# STRBP (Spermatid perinuclear RNA-binding protein) in Homo sapiens (entries 1 to 231 of 695)

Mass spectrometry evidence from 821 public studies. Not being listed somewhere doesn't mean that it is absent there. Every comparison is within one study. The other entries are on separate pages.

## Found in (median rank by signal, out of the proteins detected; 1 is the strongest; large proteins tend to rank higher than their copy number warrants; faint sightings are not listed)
NCI-H660 cells	#110 of 9500 (1 study)
OCI-Ly1 cells	#330 of 7900 (1 study)
mammary xenograft tumor (Homo sapiens with Mus musculus)	#450 of 8100 (1 study)
HMy2.C1R cells	#460 of 7700 (1 study)
iPSC-derived neural stem cells (Homo sapiens with Zika virus)	#200 of 1500 (1 study)
brain organoids (Homo sapiens with Oropouche virus)	#400 of 5200 (1 study)
JeKo-1 cells	#410 of 5500 (1 study)
iPSC-derived neural stem cells (Homo sapiens with Dengue virus)	#240 of 1500 (1 study)
aortic endothelial cells	#570 of 8600 (1 study)
brain endothelial cells	#570 of 8500 (1 study)
CD8+ CAR-T cells	#500 of 6400 (1 study)
HUVEC	#580 of 8500 (3 studies, 450 to 4800)
lung endothelial cells	#580 of 8500 (1 study)
iPSC-derived endothelial cells	#520 of 6700 (1 study)
iPSC-derived neural cells	#610 of 8300 (1 study)
kidney endothelial cells	#630 of 8500 (1 study)
NALM-6 cells	#620 of 8100 (1 study)
CD8+ T cell clones	#370 of 2800 (1 study)
liver endothelial cells	#640 of 8400 (1 study)
iPSC-derived neuronal cells	#610 of 7600 (1 study)
neural progenitor cells	#610 of 7300 (3 studies, 550 to 1600)
cholangiocytes	#630 of 7500 (1 study)
KCNR cells	#680 of 8700 (1 study)
cardiac endothelial cells	#690 of 8400 (1 study)
iPSC-derived neural stem cells	#290 of 1500 (1 study)
Mast97 cells	#710 of 8700 (1 study)
patient-derived glioblastoma cells	#490 of 4100 (1 study)
D283 Med cells	#780 of 9600 (1 study)
KM12SM cells	#660 of 6700 (1 study)
intermediate monocytes	#520 of 4100 (1 study)
MAST109 cells	#760 of 8700 (1 study)
MFM223 and MDA-MB-231 cells	#690 of 6900 (1 study)
blood outgrowth endothelial cells	#770 of 8300 (1 study)
RC-K8 cells	#750 of 7800 (1 study)
trophectoderm-like cells	#820 of 8600 (1 study)
embryonic stem cells	#760 of 7100 (6 studies, 600 to 1700)
liver sinusoidal endothelial cells	#780 of 6800 (1 study)
LNCaP AI cells	#800 of 6700 (1 study)
Merkel cell carcinoma xenograft tumor (Homo sapiens with Mus musculus)	#1000 of 11000 (1 study)
OPM-2 cells	#890 of 8100 (1 study)
KM12C cells	#820 of 6800 (1 study)
head and neck squamous cell carcinoma tumor	#950 of 9200 (1 study)
KM12 cells	#740 of 5500 (2 studies, 370 to 1100)
LP-1 cells	#910 of 8100 (1 study)
NCI-H929 cells	#940 of 8500 (1 study)
LS180 cells	#1100 of 11000 (1 study)
bone marrow plasma cells	#720 of 4900 (2 studies, 530 to 920)
prostate cancer organoids	#870 of 7100 (1 study)
differentiated neurons	#590 of 3200 (1 study)
iPSC-derived midbrain progenitor cells	#880 of 6700 (1 study)
cervical squamous cell carcinoma cells	#880 of 6300 (1 study)
Burkitt lymphoma tumor	#770 of 4900 (1 study)
QBI-293 cells	#920 of 7000 (1 study)
NCI-H1568 cells	#940 of 7200 (1 study)
OE33 cells	#840 of 5500 (1 study)
Huh7 cells (Homo sapiens with SARS coronavirus)	#920 of 6500 (1 study)
naive pluripotent stem cells	#750 of 4300 (1 study)
143B cells	#780 of 4500 (1 study)
endometrium	#730 of 4000 (1 study)
1411H cells	#540 of 2100 (1 study)
cultured cancer cells	#1100 of 8300 (1 study)
Flp-In T-REx 293 cells	#1100 of 8300 (1 study)
HEL cells	#960 of 5500 (1 study)
GP2d cells	#1000 of 6200 (1 study)
SEM cells	#1200 of 8100 (1 study)
SK-MEL-147 cells	#1200 of 8000 (1 study)
Huh7 cells (Homo sapiens with MERS coronavirus)	#1100 of 6900 (1 study)
stem cell-derived cerebral organoids	#1000 of 5600 (1 study)
CHLA-266 cells	#710 of 2700 (1 study)
KBM-7 cells	#1200 of 7500 (1 study)
gastric cancer cell lines	#1200 of 7500 (1 study)
neural stem cells	#1300 of 8400 (2 studies, 930 to 1700)
RPMI-8226 cells	#1100 of 6200 (2 studies, 560 to 1700)
cortical plate	#740 of 2600 (1 study)
kidney organoids	#900 of 3800 (2 studies, 340 to 1500)
NCI-H1975 cells	#1300 of 7900 (1 study)
LPS141 cells	#1300 of 8200 (1 study)
induced pluripotent stem cells	#1200 of 7200 (19 studies, middle half 1000 to 1500)
coronary artery endothelial cells	#1000 of 4800 (2 studies, 900 to 1100)
neurons	#1100 of 5800 (1 study)
CD4+ CAR-T cells	#1100 of 5100 (1 study)
AMO-1 cells	#960 of 3900 (2 studies, 810 to 1100)
MCF-7 cells	#1200 of 5600 (24 studies, middle half 980 to 1500)
BT-20 cells	#1400 of 8100 (1 study)
Ramos cells	#1000 of 4500 (5 studies, 800 to 1100)
glioblastoma cells	#1300 of 7200 (3 studies, 620 to 5800)
WaGa cells (Homo sapiens with Merkel cell polyomavirus)	#1000 of 4200 (1 study)
MUTZ-3 cells	#1000 of 4200 (1 study)
B cells	#1100 of 4900 (2 studies, 230 to 2000)
RS4;11 cells	#1200 of 5800 (1 study)
A431 cells	#1400 of 8000 (2 studies)
BLM cells	#1400 of 7700 (1 study)
SH-SY5Y cells	#1400 of 7500 (12 studies, middle half 1100 to 2200)
B-ALL cells	#680 of 1800 (1 study)
Jurkat cells	#1200 of 5900 (18 studies, middle half 1000 to 1800)
colorectal cancer organoids	#1300 of 6300 (2 studies, 800 to 1800)
SKOV3-IP1 cells	#1300 of 6300 (1 study)
HEK293 cells	#1300 of 6200 (40 studies, middle half 990 to 2200)
MEL202 R625G-DEG cells	#1500 of 7900 (1 study)
SW480 and SW620 cells	#1000 of 3700 (1 study)
IGROV1 cells	#1200 of 5200 (1 study)
choroid plexus organoids	#1300 of 6300 (1 study)
HL-60 cells	#1300 of 5700 (3 studies, 1100 to 2300)
MD55A3 cells	#1500 of 7700 (1 study)
pluripotent stem cell-derived neurons	#1100 of 4100 (1 study)
chronic lymphocytic leukemia cells	#1000 of 3800 (3 studies, 580 to 1200)
VCaP cells	#1400 of 7100 (1 study)
N/TERT-1 keratinocytes	#1400 of 6900 (1 study)
SK-MEL-2 cells	#1500 of 8000 (1 study)
SNU-C5 cells (Homo sapiens with Escherichia coli)	#1600 of 9100 (1 study)
MCF7 and T47D cells	#1500 of 7400 (1 study)
A549 cells (Homo sapiens with Severe acute respiratory syndrome coronavirus 2)	#1000 of 3600 (3 studies, 710 to 2100)
KMS-34 cells	#1200 of 4700 (1 study)
iPSC-derived dopaminergic neurons	#1600 of 8800 (1 study)
LS1034 cells	#1500 of 7900 (1 study)
H460 cells	#1200 of 4800 (2 studies, 840 to 1600)
iPSC-derived neurons	#1400 of 6800 (6 studies, 230 to 1700)
leukemic stem/progenitor cells	#1600 of 7800 (1 study)
LGG275 astrocytoma cells	#1300 of 5300 (1 study)
SNU-C5 cells	#1600 of 8000 (1 study)
RKO cells	#1300 of 5200 (9 studies, middle half 1000 to 1600)
aortic smooth muscle cells	#1300 of 5300 (1 study)
induced neurons	#1400 of 5900 (5 studies, 260 to 2000)
U-87 MG cells	#1600 of 7900 (2 studies, 420 to 2800)
NCI-H2030 cells	#1400 of 6500 (2 studies, 1400 to 1500)
double-positive cells	#1400 of 5800 (1 study)
iPS cells	#1100 of 3800 (4 studies, 1000 to 2400)
BT-549 cells	#1500 of 7000 (3 studies, 1400 to 2200)
H9 embryonic stem cells	#1200 of 4600 (1 study)
JHOC-5 cells	#1500 of 6900 (2 studies, 450 to 2600)
mobilized peripheral blood CD34+ cells	#1700 of 8300 (1 study)
MDA-MB-231-LM2 cells	#1400 of 5600 (1 study)
A549-hACE2 cells (Homo sapiens with Severe acute respiratory syndrome coronavirus 2)	#1500 of 6700 (1 study)
A375R cells	#1400 of 5600 (1 study)
BE(2)-C cells	#1400 of 5400 (2 studies, 330 to 2400)
MCF7-TR cells	#1000 of 3100 (1 study)
MKL-1 cells (Homo sapiens with Merkel cell polyomavirus)	#1200 of 3900 (1 study)
medulloblastoma	#1600 of 7700 (2 studies, 1500 to 1800)
hepatic stellate cells	#1500 of 6400 (1 study)
iPSC-derived cardiac cells	#1600 of 6800 (1 study)
K562 cells	#1500 of 6000 (22 studies, middle half 1100 to 1900)
T-ALL cells	#1300 of 4800 (2 studies, 910 to 1700)
A1847 cells	#1300 of 4400 (1 study)
HaCaT cells (Homo sapiens with Human alphaherpesvirus 1)	#1500 of 5800 (1 study)
IMR-32 cells	#1100 of 3200 (1 study)
786-O cells	#780 of 1600 (1 study)
A549-hACE2 cells	#1600 of 6700 (1 study)
MDA-MB-468 cells	#1600 of 6700 (3 studies, 640 to 2900)
NT2-D1 cells	#1300 of 4800 (1 study)
NIH:OVCAR-3 cells	#1400 of 4900 (1 study)
HAP1 cells	#1600 of 7000 (12 studies, middle half 1300 to 2300)
cortical organoids	#1400 of 4900 (4 studies, 1200 to 1800)
COR-L24 cells	#1800 of 8500 (1 study)
HEK293T cells	#1500 of 5600 (40 studies, middle half 1100 to 2500)
neuroepithelial stem cells	#1100 of 3200 (1 study)
BT-474 cells	#1500 of 5800 (4 studies, 230 to 2200)
testis	#1200 of 3900 (2 studies, 1200 to 1300)
SD-1 cells	#1500 of 5700 (1 study)
telencephalic organoids	#1600 of 5900 (1 study)
MM.1S cells	#1500 of 5600 (8 studies, middle half 1100 to 1900)
peripheral blood leukemia cells	#1500 of 5600 (3 studies, 1400 to 1800)
MIA PaCa-2 cells	#1500 of 5600 (10 studies, middle half 1200 to 2200)
DLD-1 cells	#1700 of 6600 (5 studies, 880 to 3600)
medulloblastoma tumor	#1900 of 8300 (1 study)
cerebral organoids	#1500 of 5700 (8 studies, middle half 1100 to 1800)
SK-BR-3 cells	#1500 of 5600 (3 studies, 810 to 3400)
A2780 cells	#1800 of 7300 (3 studies, 830 to 3700)
MOLT-4 cells	#1600 of 5600 (2 studies, 1500 to 1600)
KM12L4a cells	#1600 of 5600 (1 study)
SKM-1 cells	#1600 of 6000 (1 study)
RCC4 cells	#1700 of 6300 (1 study)
PeTa cells	#1300 of 3700 (1 study)
pelvis bone marrow	#1600 of 5500 (1 study)
OVCAR-3 cells	#2000 of 8700 (2 studies, 1200 to 2700)
CD34+ hematopoietic stem/progenitor cells	#1800 of 7000 (1 study)
HSC-6 cells	#1200 of 3200 (1 study)
glioma stem cells	#1800 of 7000 (3 studies, 1400 to 4400)
Ishikawa cells	#1600 of 5400 (2 studies, 1500 to 1600)
293T cells	#1600 of 5400 (2 studies, 1100 to 2000)
anterior lens capsule	#1600 of 5500 (1 study)
NCI-H23 cells	#1700 of 6100 (2 studies, 1100 to 2300)
hESC-derived organoids	#1800 of 7200 (1 study)
ovary	#1000 of 2300 (1 study)
MO3.13 cells	#900 of 1700 (3 studies, 470 to 1100)
colon organoids	#1500 of 4800 (2 studies, 730 to 2300)
EGI-1 cells	#1700 of 5800 (1 study)
OVCAR-8 cells	#1800 of 6300 (2 studies, 1700 to 1800)
LNCaP-abl cells	#960 of 1900 (1 study)
AML cells	#1700 of 5800 (4 studies, 1300 to 2500)
iPSC-derived cardiomyocyte differentiation culture	#1500 of 4400 (1 study)
retina	#1400 of 4100 (2 studies, 1300 to 1500)
RPTEC/TERT1 cells	#1400 of 4000 (1 study)
SUM159PT cells	#1800 of 6400 (3 studies, 210 to 4100)
PSN1 cells	#2100 of 8900 (1 study)
HSB-2 cells	#1300 of 3300 (1 study)
OECM-1 cells	#1800 of 6700 (1 study)
Huh7 cells (Homo sapiens with Severe acute respiratory syndrome coronavirus 2)	#1700 of 5900 (2 studies)
HMC3 cells	#2000 of 8100 (2 studies, 860 to 3200)
HD-MB03 cells	#1500 of 4300 (2 studies, 1100 to 1900)
THP-1 macrophages (Homo sapiens with Vaccinia virus)	#1900 of 7200 (1 study)
ovarian tumor	#2000 of 7300 (3 studies, 630 to 2500)
pheochromocytoma cells	#1400 of 3600 (1 study)
Panc 10.05 cells	#1700 of 5500 (1 study)
Calu-3 cells	#2000 of 7400 (2 studies, 1500 to 2400)
SCC-25 cells	#1300 of 3300 (1 study)
HCCLM3 cells	#1800 of 5800 (1 study)
ventricular zone	#1200 of 2600 (1 study)
LNCaP cells	#1800 of 6000 (7 studies, 99 to 2700)
Huh7 cells	#2000 of 7300 (10 studies, middle half 1400 to 2500)
prostate cancer cells	#2100 of 8400 (2 studies, 2100 to 2200)
KYSE-270 cells	#2100 of 8300 (1 study)
diffuse intrinsic pontine glioma cells	#1200 of 2600 (1 study)
293T cells (Homo sapiens with Severe acute respiratory syndrome coronavirus 2)	#2000 of 7600 (1 study)
peripheral blood AML blasts	#1800 of 5500 (1 study)
SW480 cells	#2000 of 6900 (7 studies, 680 to 3100)
neural stem cell spheroids	#1200 of 2600 (1 study)
Caki-1 cells	#1100 of 2200 (1 study)
RH36 cells	#1600 of 4300 (1 study)
Flp-In 293 cells	#2100 of 7700 (1 study)
PNT1A cells	#1700 of 5300 (1 study)
A673 cells	#1900 of 5900 (2 studies, 1100 to 2600)
Calu-3 cells (Homo sapiens with Severe acute respiratory syndrome coronavirus 2)	#2100 of 7400 (3 studies, 1500 to 2700)
THP-1 cells	#1900 of 5900 (12 studies, middle half 1500 to 2500)
SK-N-BE(2) cells (Homo sapiens with Human alphaherpesvirus 3)	#1800 of 5600 (1 study)
TEX cells	#2000 of 6800 (1 study)
JJN-3 cells	#2200 of 8400 (1 study)
HSMM-C3 cells	#1600 of 4100 (1 study)
OV231 cells	#2100 of 7200 (1 study)
SW1463 cells	#2300 of 8600 (1 study)
A549 cells (Homo sapiens with Simian adenovirus Y25 with Severe acute respiratory syndrome coronavirus 2)	#2000 of 6400 (1 study)
OCI cells	#1300 of 2900 (1 study)